Title: Protein content of whole brain from germ-free C57BL/6 mice (rows 1–397 of 9942)

Whole brains were taken from adult germ-free C57BL/6 mice raised in sterile isolators and homogenized for bottom-up proteomics. This unenriched proteome accompanied a glycoproteomics study of how gut bacteria affect brain protein glycosylation, and shows the baseline composition of the brain without any microbiota.

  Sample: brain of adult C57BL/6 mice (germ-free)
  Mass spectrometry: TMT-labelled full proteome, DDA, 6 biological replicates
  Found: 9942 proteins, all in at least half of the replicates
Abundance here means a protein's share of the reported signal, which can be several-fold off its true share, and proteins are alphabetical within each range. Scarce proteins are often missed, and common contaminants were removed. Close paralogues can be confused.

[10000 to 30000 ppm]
Gene	Description
Actg1	Actin, cytoplasmic 2
Atp1a3	Sodium/potassium-transporting ATPase subunit alpha-3
Gm3839	Glyceraldehyde-3-phosphate dehydrogenase
Mbp	Myelin basic protein
Tuba4a	Tubulin alpha-4A chain

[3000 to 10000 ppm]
Gene	Description
Aldoa	Fructose-bisphosphate aldolase A
Aldoc	Fructose-bisphosphate aldolase C
Atp5f1a	ATP synthase F(1) complex subunit alpha, mitochondrial
Atp5f1b	ATP synthase F(1) complex catalytic subunit beta, mitochondrial
Ckb	Creatine kinase B-type
Cltc	Clathrin heavy chain 1
Cnp	2',3'-cyclic-nucleotide 3'-phosphodiesterase
Dnm1	Dynamin-1
Dpysl2	Dihydropyrimidinase-related protein 2
Eno1	Alpha-enolase
Gpi	Glucose-6-phosphate isomerase
H2ax	Histone H2AX
H2bc3	Histone H2B type 1-B
H3-3a	Histone H3.3
H4c1	Histone H4
Hspa8	Heat shock cognate 71 kDa protein
Map2	Microtubule-associated protein 2
Mdh1	Malate dehydrogenase, cytoplasmic
Mdh2	Malate dehydrogenase, mitochondrial
Nefm	Neurofilament medium polypeptide
Pkm	Pyruvate kinase PKM
Ppia	Peptidyl-prolyl cis-trans isomerase A
Slc25a4	ADP/ATP translocase 1
Snca	Alpha-synuclein
Sptan1	Spectrin alpha chain, non-erythrocytic 1
Sptbn1	Spectrin beta chain, non-erythrocytic 1
Stxbp1	Syntaxin-binding protein 1
Syn1	Synapsin-1
Tuba1c	Tubulin alpha-1C chain
Tubb4b	Tubulin beta-4B chain
Ywhae	14-3-3 protein epsilon
Ywhaz	14-3-3 protein zeta/delta

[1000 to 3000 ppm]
Symbol	Description
Aco2	Aconitate hydratase, mitochondrial
Alb	Albumin
Amph	Amphiphysin
Ank2	Ankyrin-2
Ap2a1	AP-2 complex subunit alpha-1
Ap2b1	AP-2 complex subunit beta
Ap2m1	AP-2 complex subunit mu
Atp1a1	Sodium/potassium-transporting ATPase subunit alpha-1
Atp1a2	Sodium/potassium-transporting ATPase subunit alpha-2
Atp1b1	Sodium/potassium-transporting ATPase subunit beta-1
Atp2a2	Sarcoplasmic/endoplasmic reticulum calcium ATPase 2
Atp2b2	Plasma membrane calcium-transporting ATPase 2
Atp5f1c	ATP synthase F(1) complex subunit gamma, mitochondrial
Atp5pb	ATP synthase peripheral stalk subunit b, mitochondrial
Atp5po	ATP synthase peripheral stalk subunit OSCP, mitochondrial
Atp6v1a	V-type proton ATPase catalytic subunit A
Atp6v1b2	V-type proton ATPase subunit B, brain isoform
Basp1	Brain acid soluble protein 1
Bsn	Protein bassoon
Cadps	Calcium-dependent secretion activator 1
Calb2	Calretinin
Calm1	Calmodulin-1
Camk2a	Calcium/calmodulin-dependent protein kinase type II subunit alpha
Camk2b	Calcium/calmodulin-dependent protein kinase type II subunit beta
Cand1	Cullin-associated NEDD8-dissociated protein 1
Cfl1	Cofilin-1
Ckmt1	Creatine kinase U-type, mitochondrial
Cox6b1	Cytochrome c oxidase subunit 6B1
Cs	Citrate synthase, mitochondrial
Dld	Dihydrolipoyl dehydrogenase, mitochondrial
Dync1h1	Cytoplasmic dynein 1 heavy chain 1
Eef1a2	Elongation factor 1-alpha 2
Eef2	Elongation factor 2
Eno2	Gamma-enolase
Gdi1	Rab GDP dissociation inhibitor alpha
Glud1	Glutamate dehydrogenase 1, mitochondrial
Glul	Glutamine synthetase
Gnao1	Guanine nucleotide-binding protein G(o) subunit alpha
Got1	Aspartate aminotransferase, cytoplasmic
Got2	Aspartate aminotransferase, mitochondrial
Gprin1	G protein-regulated inducer of neurite outgrowth 1
H1-1	Histone H1.1
H1-2	Histone H1.2
Hk1	Hexokinase-1
Hnrnpa2b1	Heterogeneous nuclear ribonucleoproteins A2/B1
Hnrnpk	Heterogeneous nuclear ribonucleoprotein K
Hsp90aa1	Heat shock protein HSP 90-alpha
Hspa4	Heat shock 70 kDa protein 4
Hspa4l	Heat shock 70 kDa protein 4L
Hspa9	Stress-70 protein, mitochondrial
Hspd1	60 kDa heat shock protein, mitochondrial
Hspe1	10 kDa heat shock protein, mitochondrial
Idh3a	Isocitrate dehydrogenase [NAD] subunit alpha, mitochondrial
Immt	MICOS complex subunit Mic60
Ina	Alpha-internexin
Itpr1	Inositol 1,4,5-trisphosphate-gated calcium channel ITPR1
Ldhb	L-lactate dehydrogenase B chain
Macf1	Microtubule-actin cross-linking factor 1, isoforms 1/2/3/4
Map1a	Microtubule-associated protein 1A
Map1b	Microtubule-associated protein 1B
Map6	Microtubule-associated protein 6
Myh10	Myosin-10
Myo5a	Unconventional myosin-Va
Ncam1	Neural cell adhesion molecule 1
Ndufs1	NADH-ubiquinone oxidoreductase 75 kDa subunit, mitochondrial
Nefh	Neurofilament heavy polypeptide
Nefl	Neurofilament light polypeptide
Nsf	Vesicle-fusing ATPase
Pacsin1	Protein kinase C and casein kinase substrate in neurons protein 1
Pclo	Protein piccolo
Pdha1	Pyruvate dehydrogenase E1 component subunit alpha, somatic form, mitochondrial
Pgk1	Phosphoglycerate kinase 1
Plec	Plectin
Plp1	Myelin proteolipid protein
Prdx1	Peroxiredoxin-1
Pvalb	Parvalbumin alpha
Rps27a	Ubiquitin-ribosomal protein eS31 fusion protein
Septin7	Septin-7
Sh3gl2	Endophilin-A1
Slc1a2	Excitatory amino acid transporter 2
Slc25a3	Solute carrier family 25 member 3
Slc25a5	ADP/ATP translocase 2
Snap25	Synaptosomal-associated protein 25
Sod1	Superoxide dismutase [Cu-Zn]
Sptbn2	Spectrin beta chain
Stx1b	Syntaxin-1B
Sucla2	Succinate--CoA ligase [ADP-forming] subunit beta, mitochondrial
Syn2	Synapsin-2
Synj1	Synaptojanin-1
Syp	Synaptophysin
Tpi1	Triosephosphate isomerase
Tubb3	Tubulin beta-3 chain
Tubb4a	Tubulin beta-4A chain
Tubb5	Tubulin beta-5 chain
Uba1	Ubiquitin-like modifier-activating enzyme 1
Uchl1	Ubiquitin carboxyl-terminal hydrolase isozyme L1
Uqcrc1	Cytochrome b-c1 complex subunit 1, mitochondrial
Uqcrc2	Cytochrome b-c1 complex subunit 2, mitochondrial
Vcp	Transitional endoplasmic reticulum ATPase
Vdac1	Non-selective voltage-gated ion channel VDAC1
Vdac2	Non-selective voltage-gated ion channel VDAC2
Ywhag	14-3-3 protein gamma
Ywhah	14-3-3 protein eta

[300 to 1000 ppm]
Gene name	Protein
Aars1	Alanine--tRNA ligase, cytoplasmic
Abat	4-aminobutyrate aminotransferase, mitochondrial
Acat1	Acetyl-CoA acetyltransferase, mitochondrial
Acly	ATP-citrate synthase
Acsl6	Long-chain-fatty-acid--CoA ligase 6
Actn1	Alpha-actinin-1
Actn4	Alpha-actinin-4
Add1	Alpha-adducin
Ahcyl1	S-adenosylhomocysteine hydrolase-like protein 1
Ahnak	AHNAK nucleoprotein (desmoyokin)
Ak1	Adenylate kinase isoenzyme 1
Akr1a1	Aldo-keto reductase family 1 member A1
Aldh1l1	Cytosolic 10-formyltetrahydrofolate dehydrogenase
Aldh5a1	Succinate-semialdehyde dehydrogenase, mitochondrial
Ank3	Ankyrin-3
Anxa5	Annexin A5
Anxa6	Annexin A6
Ap2a2	AP-2 complex subunit alpha-2
Ap3b2	AP-3 complex subunit beta-2
Apoe	Apolipoprotein E
Arf3	ADP-ribosylation factor 3
Arpc1a	Actin-related protein 2/3 complex subunit 1A
Arpc2	Actin-related protein 2/3 complex subunit 2
Asrgl1	Isoaspartyl peptidase/L-asparaginase
Atp1b2	Sodium/potassium-transporting ATPase subunit beta-2
Atp2b1	Plasma membrane calcium-transporting ATPase 1
Atp2b3	Calcium-transporting ATPase
Atp2b4	Plasma membrane calcium-transporting ATPase 4
Atp5if1	ATPase inhibitor, mitochondrial
Atp5me	ATP synthase F(0) complex subunit e, mitochondrial
Atp5pd	ATP synthase peripheral stalk subunit d, mitochondrial
Atp6v0a1	V-type proton ATPase 116 kDa subunit a 1
Atp6v0d1	V-type proton ATPase subunit d 1
Atp6v1c1	V-type proton ATPase subunit C 1
Atp6v1e1	V-type proton ATPase subunit E 1
Baiap2	BAR/IMD domain-containing adapter protein 2
Bcas1	Breast carcinoma-amplified sequence 1 homolog
Bin1	Myc box-dependent-interacting protein 1
Ca2	Carbonic anhydrase 2
Calb1	Calbindin
Calr	Calreticulin
Camkv	CaM kinase-like vesicle-associated protein
Canx	Calnexin
Cap1	Adenylyl cyclase-associated protein 1
Capzb	F-actin-capping protein subunit beta
Caskin1	Caskin-1
Cbr1	Carbonyl reductase [NADPH] 1
Cct2	T-complex protein 1 subunit beta
Cct3	T-complex protein 1 subunit gamma
Cct4	T-complex protein 1 subunit delta
Cct5	T-complex protein 1 subunit epsilon
Cct6a	T-complex protein 1 subunit zeta
Cct8	T-complex protein 1 subunit theta
Cit	Citron Rho-interacting kinase
Ckap5	Cytoskeleton-associated protein 5
Clta	Clathrin light chain A
Cntn1	Contactin-1
Coro1c	Coronin-1C
Cotl1	Coactosin-like protein
Cox4i1	Cytochrome c oxidase subunit 4 isoform 1, mitochondrial
Cox5b	Cytochrome c oxidase subunit 5B, mitochondrial
Cox6c	Cytochrome c oxidase subunit 6C
Cplx1	Complexin-1
Crmp1	Dihydropyrimidinase-related protein 1
Ctnna2	Catenin alpha-2
Ctnnb1	Catenin beta-1
Cttn	Src substrate cortactin
Cyc1	Cytochrome c1, heme protein, mitochondrial
Cyfip2	Cytoplasmic FMR1-interacting protein 2
Dbn1	Drebrin
Dctn1	Dynactin subunit 1
Ddx5	Probable ATP-dependent RNA helicase DDX5
Dlat	Dihydrolipoyllysine-residue acetyltransferase component of pyruvate dehydrogenase complex, mitochondrial
Dlg2	Disks large homolog 2
Dlg4	Disks large homolog 4
Dlst	Dihydrolipoyllysine-residue succinyltransferase component of 2-oxoglutarate dehydrogenase complex, mitochondrial
Dmxl2	DmX-like protein 2
Dnm1l	Dynamin-1-like protein
Dnm3	Dynamin-3
Dst	Dystonin
Dstn	Destrin
Eea1	Early endosome antigen 1
Eef1a1	Elongation factor 1-alpha 1
Eef1g	Elongation factor 1-gamma
Eif3a	Eukaryotic translation initiation factor 3 subunit A
Epb41l1	Band 4.1-like protein 1
Epb41l2	Band 4.1-like protein 2
Epb41l3	Band 4.1-like protein 3
Erc2	ERC protein 2
Ezr	Ezrin
Fasn	Fatty acid synthase
Fh	Fumarate hydratase, mitochondrial
Flna	Filamin-A
Gap43	Neuromodulin
Gatd3	Glutamine amidotransferase-like class 1 domain-containing protein 3, mitochondrial
Gfap	Glial fibrillary acidic protein
Gls	Glutaminase kidney isoform, mitochondrial
Gnb1	Guanine nucleotide-binding protein G(I)/G(S)/G(T) subunit beta-1
Gpd1	Glycerol-3-phosphate dehydrogenase [NAD(+)], cytoplasmic
Gpd2	Glycerol-3-phosphate dehydrogenase, mitochondrial
Gpm6a	Neuronal membrane glycoprotein M6-a
Gria2	Glutamate receptor 2
Gstm1	Glutathione S-transferase Mu 1
Gstp1	Glutathione S-transferase P 1
H1-4	Histone H1.4
Hadha	Trifunctional enzyme subunit alpha, mitochondrial
Hnrnpa3	Heterogeneous nuclear ribonucleoprotein A3
Hnrnpd	Heterogeneous nuclear ribonucleoprotein D0
Hnrnpm	Heterogeneous nuclear ribonucleoprotein M
Hnrnpu	Heterogeneous nuclear ribonucleoprotein U
Hp1bp3	Heterochromatin protein 1-binding protein 3
Hsp90ab1	Heat shock protein HSP 90-beta
Hsp90b1	Endoplasmin
Hspa12a	Heat shock 70 kDa protein 12A
Hspa5	Endoplasmic reticulum chaperone BiP
Hsph1	Heat shock protein 105 kDa
Idh3b	Isocitrate dehydrogenase
Kcnab2	Voltage-gated potassium channel subunit beta-2
Kif21a	Kinesin-like protein KIF21A
Kif5c	Kinesin heavy chain isoform 5C
Lasp1	LIM and SH3 domain protein 1
Ldha	L-lactate dehydrogenase A chain
Lgi1	Leucine-rich glioma-inactivated protein 1
Lmna	Prelamin-A/C
Lmnb1	Lamin-B1
Lrp1	Prolow-density lipoprotein receptor-related protein 1
Lrpprc	Leucine-rich PPR motif-containing protein, mitochondrial
Map2k1	Dual specificity mitogen-activated protein kinase kinase 1
Map4	Microtubule-associated protein 4
Mapk1	Mitogen-activated protein kinase 1
Mapt	Microtubule-associated protein tau
Matr3	Matrin-3
Mog	Myelin-oligodendrocyte glycoprotein
Mtco2	Cytochrome c oxidase subunit 2
Myh9	Myosin-9
Myo18a	Unconventional myosin-XVIIIa
Napb	Beta-soluble NSF attachment protein
Ncdn	Neurochondrin
Nckap1	Nck-associated protein 1
Ncl	Nucleolin
Ndrg2	Protein NDRG2
Ndufa10	NADH dehydrogenase [ubiquinone] 1 alpha subcomplex subunit 10, mitochondrial
Ndufa4	Cytochrome c oxidase subunit NDUFA4
Ndufs3	NADH dehydrogenase [ubiquinone] iron-sulfur protein 3, mitochondrial
Ndufv1	NADH dehydrogenase [ubiquinone] flavoprotein 1, mitochondrial
Nfasc	Neurofascin
Nme1	Nucleoside diphosphate kinase A
Npepps	Puromycin-sensitive aminopeptidase
Nptn	Neuroplastin
Nsfl1c	NSFL1 cofactor p47
Ogdh	2-oxoglutarate dehydrogenase complex component E1
Opa1	Dynamin-like GTPase OPA1, mitochondrial
Oxct1	Succinyl-CoA:3-ketoacid coenzyme A transferase 1, mitochondrial
Oxr1	Oxidation resistance protein 1
P4hb	Protein disulfide-isomerase
Pabpc1	Polyadenylate-binding protein 1
Pafah1b1	Platelet-activating factor acetylhydrolase IB subunit beta
Palm	Paralemmin-1
Pals2	Protein PALS2
Park7	Parkinson disease protein 7 homolog
Pc	Pyruvate carboxylase, mitochondrial
Pcp4	Calmodulin regulator protein PCP4
Pdcd6ip	Programmed cell death 6-interacting protein
Pdhb	Pyruvate dehydrogenase E1 component subunit beta, mitochondrial
Pdia3	Protein disulfide-isomerase A3
Pebp1	Phosphatidylethanolamine-binding protein 1
Pfkm	ATP-dependent 6-phosphofructokinase, muscle type
Pfkp	ATP-dependent 6-phosphofructokinase, platelet type
Pgam1	Phosphoglycerate mutase 1
Phb2	Prohibitin-2
Phyhipl	Phytanoyl-CoA hydroxylase-interacting protein-like
Plcb1	1-phosphatidylinositol 4,5-bisphosphate phosphodiesterase beta-1
Ppfia3	Liprin-alpha-3
Ppif	Peptidyl-prolyl cis-trans isomerase F, mitochondrial
Ppp2r1a	Serine/threonine-protein phosphatase 2A 65 kDa regulatory subunit A alpha isoform
Ppp3ca	Protein phosphatase 3 catalytic subunit alpha
Prdx2	Peroxiredoxin-2
Prdx5	Peroxiredoxin-5, mitochondrial
Prdx6	Peroxiredoxin-6
Prkar2b	cAMP-dependent protein kinase type II-beta regulatory subunit
Prkcb	Protein kinase C beta type
Prkce	Protein kinase C epsilon type
Prkcg	Protein kinase C gamma type
Psd3	PH and SEC7 domain-containing protein 3
Ptprz1	Receptor-type tyrosine-protein phosphatase zeta
Pygb	Glycogen phosphorylase, brain form
Pygm	Glycogen phosphorylase, muscle form
Rab10	Ras-related protein Rab-10
Rab14	Ras-related protein Rab-14
Rab1a	Ras-related protein Rab-1A
Rab3a	Ras-related protein Rab-3A
Rac1	Ras-related C3 botulinum toxin substrate 1
Rap1gds1	Rap1 GTPase-GDP dissociation stimulator 1
Rbmx	RNA-binding motif protein, X chromosome
Reep5	Receptor expression-enhancing protein 5
Rock2	Rho-associated protein kinase 2
Rpl6	Large ribosomal subunit protein eL6
Rps3	Small ribosomal subunit protein uS3
Rps3a	Small ribosomal subunit protein eS1
Rps4x	Small ribosomal subunit protein eS4
Rrbp1	Ribosome-binding protein 1
Rtn1	Reticulon-1
Rtn3	Reticulon-3
Ryr2	Ryanodine receptor 2
Sdha	Succinate dehydrogenase [ubiquinone] flavoprotein subunit, mitochondrial
Sdhb	Succinate dehydrogenase [ubiquinone] iron-sulfur subunit, mitochondrial
Sepsecs	O-phosphoseryl-tRNA(Sec) selenium transferase
Septin5	Septin-5
Septin6	Septin-6
Sfpq	Splicing factor, proline- and glutamine-rich
Sh3glb2	Endophilin-B2
Sirt2	NAD-dependent protein deacetylase sirtuin-2
Slc12a5	Solute carrier family 12 member 5
Slc1a3	Excitatory amino acid transporter 1
Slc25a11	Mitochondrial 2-oxoglutarate/malate carrier protein
Slc25a12	Electrogenic aspartate/glutamate antiporter SLC25A12, mitochondrial
Slc3a2	Amino acid transporter heavy chain SLC3A2
Slc4a10	Sodium-driven chloride bicarbonate exchanger
Slc4a4	Electrogenic sodium bicarbonate cotransporter 1
Snap91	Clathrin coat assembly protein AP180
Sod2	Superoxide dismutase [Mn], mitochondrial
Sptb	Spectrin beta chain, erythrocytic
Srcin1	SRC kinase signaling inhibitor 1
Stip1	Stress-induced-phosphoprotein 1
Stmn1	Stathmin
Suclg1	Succinate--CoA ligase [ADP/GDP-forming] subunit alpha, mitochondrial
Sv2a	Synaptic vesicle glycoprotein 2A
Syne1	Nesprin-1
Syngap1	Ras/Rap GTPase-activating protein SynGAP
Syt1	Synaptotagmin-1
Tagln3	Transgelin-3
Tceal5	Transcription elongation factor A protein-like 5
Tf	Serotransferrin
Tkt	Transketolase
Tln1	Talin-1
Tln2	Talin-2
Tnr	Tenascin-R
Tomm70	Mitochondrial import receptor subunit TOM70
Tpm1	Tropomyosin alpha-1 chain
Tpm3	Tropomyosin alpha-3 chain
Tpm3-rs7	Tropomyosin 3, related sequence 7
Tppp	Tubulin polymerization-promoting protein
Tppp3	Tubulin polymerization-promoting protein family member 3
Tubb2a	Tubulin beta-2A chain
Tufm	Elongation factor Tu, mitochondrial
Ube2v2	Ubiquitin-conjugating enzyme E2 variant 2
Unc13a	Protein unc-13 homolog A
Uqcrfs1	Cytochrome b-c1 complex subunit Rieske, mitochondrial
Uqcrq	Cytochrome b-c1 complex subunit 8
Usp9x	Ubiquitin carboxyl-terminal hydrolase 9X
Vamp2	Vesicle-associated membrane protein 2
Vdac3	Non-selective voltage-gated ion channel VDAC3
Vim	Vimentin
Vsnl1	Visinin-like protein 1
Wdr1	WD repeat-containing protein 1
Wdr7	WD repeat-containing protein 7
Ywhaq	14-3-3 protein theta

The most abundant proteins are cytoskeletal (actin, tubulins, spectrins), myelin components (myelin basic protein, CNP), the neuronal Na+/K+-ATPase alpha-3 subunit, glycolytic and mitochondrial energy enzymes, and presynaptic proteins such as synapsin-1, syntaxin-binding protein 1 and alpha-synuclein.